Protein changes in human CD8+ T cells 24 hours after anti-CD3/CD28 stimulation with IL-2

CD8+ T cells purified from the blood of healthy donors were cultured with anti-CD3/CD28 antibody beads and interleukin-2, and compared after 24 h with cells lysed immediately after isolation. By this point activated cells have grown considerably and are preparing to enter the cell cycle.

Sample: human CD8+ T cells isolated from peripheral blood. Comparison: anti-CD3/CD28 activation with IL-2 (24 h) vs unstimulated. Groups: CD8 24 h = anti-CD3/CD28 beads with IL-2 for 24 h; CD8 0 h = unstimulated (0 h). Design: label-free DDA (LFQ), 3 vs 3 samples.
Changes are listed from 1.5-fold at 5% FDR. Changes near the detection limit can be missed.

Of 2492 proteins tested, 48 were higher and 5 lower in “CD8 24 h” than in “CD8 0 h”.

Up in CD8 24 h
Symbol	Name	Fold change	Consistent replicates
FASN	Fatty acid synthase	34-fold	3/3
MCM4	DNA replication licensing factor MCM4	25-fold	3/3
MCM7	DNA replication licensing factor MCM7	25-fold	3/3
MCM6	DNA replication licensing factor MCM6	19-fold	3/3
YBX3	Y-box-binding protein 3	17-fold	2/2
GZMB	Granzyme B	16-fold	3/3
MCM2	DNA replication licensing factor MCM2	15-fold	3/3
SLC3A2	Amino acid transporter heavy chain SLC3A2	15-fold	3/3
HDLBP	Vigilin	12-fold	3/3
MCM3	DNA replication licensing factor MCM3	11-fold	3/3
NAMPT	Nicotinamide phosphoribosyltransferase	11-fold	3/3
AGPS	Alkyldihydroxyacetonephosphate synthase, peroxisomal	11-fold	2/2
HEATR1	HEAT repeat-containing protein 1	6.4-fold	3/3
DDX21	Nucleolar RNA helicase 2	5.5-fold	3/3
RRP12	RRP12-like protein	5.4-fold	3/3
SQSTM1	Sequestosome-1	5.4-fold	3/3
ABCF2	ATP-binding cassette sub-family F member 2	5-fold	3/3
CSDE1	Cold shock domain-containing protein E1	4.6-fold	3/3
SRPRA	Signal recognition particle receptor subunit alpha	4.6-fold	3/3
COA4	Cytochrome c oxidase assembly factor 4 homolog, mitochondrial	4.4-fold	3/3
UTP14A	U3 small nucleolar RNA-associated protein 14 homolog A	4.3-fold	3/3
BYSL	Bystin	4.2-fold	3/3
YBX1	Y-box-binding protein 1	4.1-fold	3/3
CAPRIN1	Caprin-1	3.5-fold	3/3
NME1	Nucleoside diphosphate kinase A	3.2-fold	3/3
HSP90AB1	Heat shock protein HSP 90-beta	3-fold	3/3
HSPH1	Heat shock protein 105 kDa	3-fold	3/3
EIF4G1	Eukaryotic translation initiation factor 4 gamma 1	2.9-fold	3/3
NAP1L1	Nucleosome assembly protein 1-like 1	2.9-fold	3/3
FKBP4	Peptidyl-prolyl cis-trans isomerase FKBP4	2.4-fold	3/3
EEF1A1/EEF1A1P5	Elongation factor 1-alpha 1	2.3-fold	3/3

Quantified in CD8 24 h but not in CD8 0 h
Symbol	Protein	Replicates detected
IRF4	Interferon regulatory factor 4	3/3
SLC1A5	Neutral amino acid transporter B(0)	3/3
KPNA2	Importin subunit alpha-1	3/3
MTHFD2	Bifunctional methylenetetrahydrofolate dehydrogenase/cyclohydrolase, mitochondrial	3/3
TSR1	Pre-rRNA-processing protein TSR1 homolog	3/3
LARP4	La-related protein 4	3/3
ECPAS	Proteasome adapter and scaffold protein ECM29	3/3
TOMM34	Mitochondrial import receptor subunit TOM34	3/3
VPS36	Vacuolar protein-sorting-associated protein 36	3/3
PSMB7	Proteasome subunit beta type-7	3/3
PYCR1	Pyrroline-5-carboxylate reductase 1, mitochondrial	3/3
ZPR1	Zinc finger protein ZPR1	3/3
IRF8	Interferon regulatory factor 8	3/3
AATF	Protein AATF	3/3
FSCN1	Fascin	3/3
AK6	Adenylate kinase isoenzyme 6	3/3
BCL2L1	Bcl-2-like protein 1	3/3

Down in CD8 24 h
Symbol	Protein	Fold change	Consistent replicates
GZMM	Granzyme M	6.4-fold	3/3
GZMK	Granzyme K	3.8-fold	3/3
GZMA	Granzyme A	3.5-fold	3/3
H1-10	Histone H1.10	2.3-fold	3/3
AHNAK	Neuroblast differentiation-associated protein AHNAK	2.2-fold	3/3

MCM replication-licensing helicase subunits, ribosome biogenesis factors such as HEATR1, UTP14A, BYSL and RRP12, and fatty acid synthase rise steeply as the cells prepare to divide. Granzyme B increases while granzymes A, K and M fall, a shift in cytotoxic granule content seen on activation. The baseline cells were not cultured, so time in culture may contribute.